Title: Sus scrofa FERM domain-containing protein (EPB41L1)

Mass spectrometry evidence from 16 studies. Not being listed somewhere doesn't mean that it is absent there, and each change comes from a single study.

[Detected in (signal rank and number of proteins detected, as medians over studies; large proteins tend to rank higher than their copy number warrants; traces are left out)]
• caudate nucleus: no. 220 of 5100 (1 study)
• cerebral cortex: no. 230 of 4600 (1 study)
• right ventricle: no. 1200 of 5000 (1 study)
• pancreas: no. 1300 of 6500 (2 studies, 1200 to 1500)
• stomach pylorus: no. 980 of 3000 (1 study)
• right atrium: no. 1400 of 5200 (1 study)
• left atrium: no. 1500 of 5200 (1 study)
• left ventricle: no. 1400 of 5000 (1 study)
• pituitary gland: no. 1800 of 6400 (1 study)
• anterior pituitary cells: no. 2300 of 6400 (1 study)
• heart left ventricle: no. 1800 of 3500 (1 study)
• IPEC-J2 cells: no. 1400 of 2000 (1 study)
• stomach fundus: no. 1600 of 2400 (1 study)
• heart: no. 1600 of 2400 (1 study)
• ileum: no. 2000 of 3300 (1 study)
• endometrium: no. 2500 of 5100 (1 study)
• kidney: no. 2100 of 3300 (1 study)
• lung lower lobe: no. 2200 of 3200 (1 study)
• lung: no. 2900 of 4600 (1 study)
• lung: no. 4100 of 6100 (1 study)

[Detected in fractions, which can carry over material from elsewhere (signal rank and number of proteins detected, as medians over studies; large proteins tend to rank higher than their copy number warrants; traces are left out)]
• gastric parietal cells, tubulovesicles: no. 640 of 2400 (1 study)
• gastric parietal cells, stimulation-associated vesicles: no. 650 of 2400 (1 study)